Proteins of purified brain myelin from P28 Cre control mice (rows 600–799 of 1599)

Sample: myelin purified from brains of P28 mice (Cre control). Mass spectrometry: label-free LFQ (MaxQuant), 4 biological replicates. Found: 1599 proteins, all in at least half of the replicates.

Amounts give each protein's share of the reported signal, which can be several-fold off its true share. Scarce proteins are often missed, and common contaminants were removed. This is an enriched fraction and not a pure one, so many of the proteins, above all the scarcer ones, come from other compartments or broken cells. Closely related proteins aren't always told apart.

rank	symbol	protein	abundance (ppm)	seen_in	annotated_in
600	Flot2	Flotillin-2	87	4/4	cell membrane and membrane
601	Plekhb1	Pleckstrin homology domain-containing family B member 1	87	4/4	membrane and cytoplasm
602	Prkaca	cAMP-dependent protein kinase catalytic subunit alpha	87	4/4	cytoplasm and cell membrane
603	Chchd6	MICOS complex subunit Mic25	86	4/4	mitochondrion
604	Mcam	Cell surface glycoprotein MUC18	86	4/4	membrane
605	Rpn1	Dolichyl-diphosphooligosaccharide--protein glycosyltransferase subunit 1	86	4/4	endoplasmic reticulum
606	Hdac11	Histone deacetylase 11	86	4/4	nucleus
607	Gls	Glutaminase kidney isoform, mitochondrial	86	4/4	mitochondrion and cytoplasm
608	Phgdh	D-3-phosphoglycerate dehydrogenase	85	4/4	
609	Actr3	Actin-related protein 3	85	4/4	cytoplasm and cytoskeleton
610	Ndufa11	NADH dehydrogenase [ubiquinone] 1 alpha subcomplex subunit 11	84	4/4	mitochondrion
611	Mtnd4	NADH-ubiquinone oxidoreductase chain 4	84	4/4	mitochondrion
612	Slc25a25	Mitochondrial adenyl nucleotide antiporter SLC25A25	84	4/4	mitochondrion
613	Syt2	Synaptotagmin-2	84	4/4	cytoplasmic vesicle and secretory vesicle
614	Wasf1	Actin-binding protein WASF1	83	4/4	cytoplasm and cytoskeleton
615	Fyn	Tyrosine-protein kinase Fyn	83	4/4	cytoplasm and nucleus
616	Atad3a	ATPase family AAA domain-containing protein 3A	82	4/4	mitochondrion
617	Camk2d	Calcium/calmodulin-dependent protein kinase type II subunit delta	82	4/4	cell membrane and sarcolemma
618	Sacm1l	Phosphatidylinositol-3-phosphatase SAC1	81	4/4	endoplasmic reticulum and Golgi
619	Ptp4a2	Protein tyrosine phosphatase type IVA 2	81	4/4	cell membrane and early endosome
620	Tmem65	Transmembrane protein 65	81	4/4	cell membrane and mitochondrion
621	App	Amyloid-beta precursor protein	80	4/4	cell membrane and membrane
622	Ndufa5	NADH dehydrogenase [ubiquinone] 1 alpha subcomplex subunit 5	80	4/4	mitochondrion
623	Mpc1	Mitochondrial pyruvate carrier 1	80	3/4	mitochondrion
624	Psap	Prosaposin	80	4/4	
625	Pfkp	ATP-dependent 6-phosphofructokinase, platelet type	79	4/4	cytoplasm
626	Dhrs1	Dehydrogenase/reductase SDR family member 1	79	4/4	endoplasmic reticulum
627	Anp32b	Acidic leucine-rich nuclear phosphoprotein 32 family member B	79	4/4	nucleus
628	Mapre3	Microtubule-associated protein RP/EB family member 3	79	4/4	cytoplasm and cytoskeleton
629	Dync1i2	Cytoplasmic dynein 1 intermediate chain 2	79	4/4	cytoplasm and cytoskeleton
630	Septin3	Neuronal-specific septin-3	79	4/4	cytoplasm and cytoskeleton
631	Lamp1	Lysosome-associated membrane glycoprotein 1	78	4/4	lysosome and endosome membrane
632	Slc8a2	Sodium/calcium exchanger 2	78	4/4	cell membrane and basolateral cell membrane
633	Pip4k2a	Phosphatidylinositol 5-phosphate 4-kinase type-2 alpha	78	4/4	cell membrane and nucleus
634	Dbi	Acyl-CoA-binding protein	78	4/4	endoplasmic reticulum and Golgi
635	Hadhb	Trifunctional enzyme subunit beta, mitochondrial	78	4/4	mitochondrion and endoplasmic reticulum
636	Kif5b	Kinesin-1 heavy chain	78	4/4	cytoplasm and cytoskeleton
637	Dctn2	Dynactin subunit 2	77	4/4	cytoplasm and cytoskeleton
638	Cdk5	Cyclin-dependent kinase 5	77	4/4	nucleus and cytoplasm
639	Pip5k1c	Phosphatidylinositol 4-phosphate 5-kinase type-1 gamma	77	4/4	cell membrane and endomembrane system
640	Lgi2	Leucine-rich repeat LGI family member 2	77	4/4	secreted
641	Ppp1cb	Serine/threonine-protein phosphatase PP1-beta catalytic subunit	77	4/4	cytoplasm and nucleus
642	Tgfa	Protransforming growth factor alpha	77	4/4	secreted and extracellular space
643	Snph	Syntaphilin	77	4/4	membrane and synapse
644	Limch1	LIM and calponin homology domains-containing protein 1	76	4/4	cytoplasm and cytoskeleton
645	Sort1	Sortilin	76	3/4	Golgi and endosome membrane
646	Vamp1	Vesicle-associated membrane protein 1	76	4/4	cytoplasmic vesicle and secretory vesicle
647	Rpl11	Large ribosomal subunit protein uL5	76	4/4	nucleus and nucleolus
648	Rab31	Ras-related protein Rab-31	75	4/4	early endosome and Golgi
649	Il1rap	Interleukin-1 receptor accessory protein	75	4/4	cell membrane and secreted
650	Slc8a1	Sodium/calcium exchanger 1	75	4/4	cell membrane
651	Flot1	Flotillin-1	75	4/4	cell membrane and endosome
652	Doc2a	Double C2-like domain-containing protein alpha	75	4/4	cytoplasmic vesicle and secretory vesicle
653	Ank3	480-kDa ankyrinG	74	4/4	
654	Gsk3b	Glycogen synthase kinase-3 beta	74	4/4	cytoplasm and nucleus
655	H1-0	Histone H1.0	73	4/4	nucleus and chromosome
656	Q8C3W1	Uncharacterized protein C1orf198 homolog	73	4/4	cytoplasm
657	Scamp5	Secretory carrier-associated membrane protein 5	73	4/4	cell membrane and Golgi
658	Tspan7	Tetraspanin-7	73	4/4	membrane
659	Pacs1	Phosphofurin acidic cluster sorting protein 1	72	4/4	Golgi
660	Mink1	Misshapen-like kinase 1	72	4/4	cytoplasm and postsynaptic density
661	L1cam	Neural cell adhesion molecule L1	72	4/4	cell membrane and cell projection
662	Dnaja1	DnaJ homolog subfamily A member 1	72	4/4	membrane and cytoplasm
663	Pdcd6ip	Programmed cell death 6-interacting protein	72	4/4	cytoplasm and cytosol
664	Hacd3	Very-long-chain (3R)-3-hydroxyacyl-CoA dehydratase 3	72	4/4	endoplasmic reticulum
665	Vat1	Synaptic vesicle membrane protein VAT-1 homolog	72	4/4	cytoplasm and mitochondrion
666	Farp1	FERM, ARHGEF and pleckstrin domain-containing protein 1	71	4/4	cell membrane and synapse
667	Timm8a1	Mitochondrial import inner membrane translocase subunit Tim8 A	71	4/4	mitochondrion
668	Chmp4b	Charged multivesicular body protein 4b	71	4/4	cytoplasm and cytosol
669	Hpca	Neuron-specific calcium-binding protein hippocalcin	71	4/4	cytoplasm and cytosol
670	Gna12	Guanine nucleotide-binding protein subunit alpha-12	71	4/4	cell membrane and lateral cell membrane
671	Ccz1	Vacuolar fusion protein CCZ1 homolog	71	4/4	lysosome
672	Pc	Pyruvate carboxylase, mitochondrial	70	4/4	mitochondrion
673	Dync1li2	Cytoplasmic dynein 1 light intermediate chain 2	70	4/4	cytoplasm and cytoskeleton
674	Cct8	T-complex protein 1 subunit theta	70	4/4	cytoplasm and cytoskeleton
675	Ndufa3	NADH dehydrogenase [ubiquinone] 1 alpha subcomplex subunit 3	70	3/4	mitochondrion
676	Map4	Microtubule-associated protein 4	70	4/4	cytoplasm and cytoskeleton
677	Eif4a1	Eukaryotic initiation factor 4A-I	69	4/4	cytoplasm and perinuclear region
678	Anks1b	Ankyrin repeat and sterile alpha motif domain-containing protein 1B	68	4/4	cytoplasm and nucleus
679	Picalm	Phosphatidylinositol-binding clathrin assembly protein	68	4/4	cell membrane and membrane
680	Gpr37	Prosaposin receptor GPR37	68	4/4	cell projection and dendrite
681	Nipsnap1	Protein NipSnap homolog 1	67	4/4	mitochondrion
682	Add1	Alpha-adducin	67	4/4	cytoplasm and cytoskeleton
683	Lin7c	Protein lin-7 homolog C	67	4/4	cell membrane and basolateral cell membrane
684	Faf2	FAS-associated factor 2	66	4/4	cytoplasm and lipid droplet
685	Abcb9	ABC-type oligopeptide transporter ABCB9	65	4/4	lysosome
686	Camk2g	calcium/calmodulin-dependent protein kinase	65	4/4	
687	Cat	Catalase	65	4/4	peroxisome
688	Hspe1	10 kDa heat shock protein, mitochondrial	65	4/4	mitochondrion
689	Slc25a1	Tricarboxylate transport protein, mitochondrial	64	4/4	mitochondrion
690	Arpc3	Actin-related protein 2/3 complex subunit 3	64	4/4	cytoplasm and cytoskeleton
691	Tcerg1	Transcription elongation regulator 1	64	4/4	nucleus
692	Adam11	Disintegrin and metalloproteinase domain-containing protein 11	64	4/4	presynaptic cell membrane and perikaryon
693	Scamp1	Secretory carrier-associated membrane protein 1	63	4/4	Golgi and recycling endosome membrane
694	Arhgap23	Rho GTPase-activating protein 23	63	4/4	
695	Arpc2	Actin-related protein 2/3 complex subunit 2	63	4/4	cytoplasm and cytoskeleton
696	Pfkl	ATP-dependent 6-phosphofructokinase, liver type	63	4/4	cytoplasm
697	Rasgrp2	RAS guanyl-releasing protein 2	63	4/4	cytoplasm and cytosol
698	Pde4b	Phosphodiesterase	62	4/4	
699	Etfdh	Electron transfer flavoprotein-ubiquinone oxidoreductase, mitochondrial	62	4/4	mitochondrion
700	Gnb5	Guanine nucleotide-binding protein subunit beta-5	61	4/4	membrane
701	Rap1b	Ras-related protein Rap-1b	61	4/4	cell membrane and cytoplasm
702	Stxbp5l	Syntaxin-binding protein 5-like	61	4/4	cytoplasm and cell membrane
703	Slc9a1	Sodium/hydrogen exchanger 1	61	4/4	cell membrane and basolateral cell membrane
704	Dpysl4	Dihydropyrimidinase-related protein 4	60	4/4	cytoplasm
705	Pld3	5'-3' exonuclease PLD3	60	4/4	endoplasmic reticulum and lysosome
706	Palm	Paralemmin-1	60	4/4	cell membrane and cell projection
707	Dnajc11	DnaJ homolog subfamily C member 11	59	4/4	mitochondrion
708	Stxbp5	Syntaxin-binding protein 5	59	4/4	cytoplasm and cell membrane
709	Map1lc3b	Microtubule-associated protein 1 light chain 3 beta	59	3/4	cytoplasmic vesicle and autophagosome membrane
710	Cdc42bpa	Serine/threonine-protein kinase MRCK alpha	58	4/4	cytoplasm and cell projection
711	Rab8b	Ras-related protein Rab-8B	58	4/4	cell membrane and cytoplasmic vesicle
712	Cryab	Alpha-crystallin B chain	58	4/4	cytoplasm and cytosol
713	Rab8a	Ras-related protein Rab-8A	58	4/4	cell membrane and Golgi
714	Gk	Glycerol kinase	58	4/4	mitochondrion and nucleus
715	Fis1	Mitochondrial fission 1 protein	58	4/4	mitochondrion and peroxisome
716	Tomm22	Mitochondrial import receptor subunit TOM22 homolog	57	4/4	mitochondrion
717	Arf4	ADP-ribosylation factor 4	57	4/4	Golgi and membrane
718	Nipsnap2	Protein NipSnap homolog 2	57	4/4	mitochondrion and cytoplasm
719	Tcp1	T-complex protein 1 subunit alpha	57	4/4	cytoplasm and cytosol
720	Hspa4	Heat shock 70 kDa protein 4	57	4/4	cytoplasm
721	Ndrg3	Protein NDRG3	57	4/4	
722	Mfn2	Mitofusin-2	56	4/4	mitochondrion
723	Prkar2b	cAMP-dependent protein kinase type II-beta regulatory subunit	56	4/4	cytoplasm and cell membrane
724	Ndufs4	NADH dehydrogenase [ubiquinone] iron-sulfur protein 4, mitochondrial	56	4/4	mitochondrion
725	Cyrib	CYFIP-related Rac1 interactor B	56	4/4	membrane and mitochondrion
726	Serinc1	Serine incorporator 1	56	3/4	endoplasmic reticulum
727	Clasp2	CLIP-associating protein 2	56	4/4	cytoplasm and cytoskeleton
728	Cpne3	Copine-3	56	3/4	nucleus and cytoplasm
729	Amph	Amphiphysin	56	4/4	cytoplasmic vesicle and secretory vesicle
730	Prdx2	Peroxiredoxin-2	56	4/4	cytoplasm
731	Gpd1	Glycerol-3-phosphate dehydrogenase [NAD(+)], cytoplasmic	56	4/4	cytoplasm
732	Cap1	Adenylyl cyclase-associated protein 1	55	4/4	cell membrane
733	Cand1	Cullin-associated NEDD8-dissociated protein 1	55	4/4	cytoplasm and nucleus
734	Plcl2	Inactive phospholipase C-like protein 2	54	4/4	cytoplasm
735	Map7d2	MAP7 domain-containing protein 2	54	4/4	cytoplasm and cytoskeleton
736	Pafah1b1	Platelet-activating factor acetylhydrolase IB subunit beta	54	4/4	cytoplasm and cytoskeleton
737	Kpnb1	Importin subunit beta-1	54	4/4	cytoplasm and nucleus
738	Tspan15	Tetraspanin-15	54	4/4	cell membrane and late endosome membrane
739	Bcap31	B-cell receptor-associated protein 31	53	4/4	endoplasmic reticulum
740	Slc25a46	Mitochondrial outer membrane protein SLC25A46	53	4/4	mitochondrion
741	Cystm1	Cysteine-rich and transmembrane domain-containing protein 1	53	3/4	membrane
742	Hmgb1	High mobility group protein B1	53	4/4	nucleus and cytoplasm
743	Abhd12	Lysophosphatidylserine lipase ABHD12	53	4/4	endoplasmic reticulum and mitochondrion
744	Mapre2	Microtubule-associated protein RP/EB family member 2	53	4/4	cytoplasm and cytoskeleton
745	Lmnb1	Lamin-B1	53	4/4	nucleus
746	Svip	Small VCP/p97-interacting protein	52	4/4	membrane and smooth endoplasmic reticulum membrane
747	Ran	GTP-binding nuclear protein Ran	52	4/4	nucleus and cytoplasm
748	Edil3	EGF-like repeat and discoidin I-like domain-containing protein 3	52	4/4	secreted
749	Aldh3a2	Aldehyde dehydrogenase family 3 member A2	52	4/4	membrane and microsome membrane
750	Gng4	Guanine nucleotide-binding protein G(I)/G(S)/G(O) subunit gamma-4	52	4/4	cell membrane
751	Cox7a2	Cytochrome c oxidase subunit 7A2, mitochondrial	52	3/4	mitochondrion
752	Slc24a2	Sodium/potassium/calcium exchanger 2	52	4/4	cell membrane
753	Nherf1	Na(+)/H(+) exchange regulatory cofactor NHE-RF1	52	4/4	cytoplasm and apical cell membrane
754	Mtmr2	Phosphatidylinositol-3,5-bisphosphate 3-phosphatase MTMR2	51	4/4	cytoplasm and early endosome membrane
755	H1-4	Histone H1.4	51	4/4	nucleus and chromosome
756	Macrod1	ADP-ribose glycohydrolase MACROD1	51	4/4	nucleus
757	Vwa5a	von Willebrand factor A domain-containing protein 5A	51	4/4	
758	Ndufb1	NADH dehydrogenase [ubiquinone] 1 beta subcomplex subunit 1	50	3/4	mitochondrion
759	Pebp1	Phosphatidylethanolamine-binding protein 1	50	4/4	cytoplasm
760	Dnm2	Dynamin-2	50	4/4	cytoplasm and cytoskeleton
761	Sv2b	Synaptic vesicle glycoprotein 2B	50	4/4	cytoplasmic vesicle and secretory vesicle
762	Rasgrf1	Ras-specific guanine nucleotide-releasing factor 1	49	4/4	
763	Pkp4	Plakophilin-4	49	4/4	cell junction and desmosome
764	Bcan	Brevican core protein	49	4/4	secreted and extracellular space
765	Prxl2a	Peroxiredoxin-like 2A	49	4/4	cytoplasm and secreted
766	Mtnd5	NADH-ubiquinone oxidoreductase chain 5	49	4/4	mitochondrion
767	Cers2	Ceramide synthase 2	48	4/4	endoplasmic reticulum
768	Timm13	Mitochondrial import inner membrane translocase subunit Tim13	48	4/4	mitochondrion
769	Por	NADPH--cytochrome P450 reductase	48	4/4	endoplasmic reticulum
770	Sdcbp	Syntenin-1	48	4/4	cell junction and focal adhesion
771	Cdh13	Cadherin-13	48	4/4	cell membrane and cytoplasm
772	Timm9	Mitochondrial import inner membrane translocase subunit Tim9	47	4/4	mitochondrion
773	Tomm40	Mitochondrial import receptor subunit TOM40 homolog	47	4/4	mitochondrion
774	Stip1	Stress-induced-phosphoprotein 1	47	4/4	cytoplasm and nucleus
775	Nceh1	Neutral cholesterol ester hydrolase 1	47	4/4	cell membrane and microsome
776	Pclo	Protein piccolo	47	3/4	presynaptic active zone
777	Timm50	Mitochondrial import inner membrane translocase subunit TIM50	47	4/4	mitochondrion
778	Atad1	Outer mitochondrial transmembrane helix translocase	47	4/4	mitochondrion and peroxisome
779	Fyco1	FYVE and coiled-coil domain-containing protein 1	47	4/4	cytoplasmic vesicle and autophagosome
780	Pcyox1	Prenylcysteine oxidase 1	46	4/4	lysosome
781	Cpne4	Copine-4	46	4/4	
782	Dync1li1	Cytoplasmic dynein 1 light intermediate chain 1	46	4/4	cytoplasm and chromosome
783	Fam162a	Protein FAM162A	46	4/4	mitochondrion
784	Cadps	Calcium-dependent secretion activator 1	46	4/4	synapse and cytoplasmic vesicle
785	Rap2b	Ras-related protein Rap-2b	46	4/4	recycling endosome membrane
786	Gnal	Guanine nucleotide-binding protein G(olf) subunit alpha	46	4/4	cell membrane
787	Mtarc2	Mitochondrial amidoxime reducing component 2	46	4/4	mitochondrion and peroxisome
788	Gatd3	Glutamine amidotransferase-like class 1 domain-containing protein 3, mitochondrial	45	4/4	mitochondrion
789	Sncb	Beta-synuclein	45	4/4	cytoplasm
790	Gjc2	Gap junction gamma-2 protein	45	4/4	cell membrane and cell junction
791	Gdap1l1	Ganglioside-induced differentiation-associated protein 1-like 1	45	4/4	
792	Ahnak2	AHNAK nucleoprotein 2	45	4/4	
793	Scn4b	Sodium channel regulatory subunit beta-4	45	3/4	cell membrane
794	Pacsin3	Protein kinase C and casein kinase II substrate protein 3	45	4/4	cytoplasm and cell membrane
795	Plcl1	Inactive phospholipase C-like protein 1	45	4/4	cytoplasm
796	Sh3gl2	Endophilin-A1	44	4/4	cytoplasm and membrane
797	Hagh	Hydroxyacylglutathione hydrolase, mitochondrial	44	4/4	mitochondrion and cytoplasm
798	Atl1	Atlastin-1	44	4/4	endoplasmic reticulum and Golgi
799	Ube2n	Ubiquitin-conjugating enzyme E2 N	44	4/4	nucleus and cytoplasm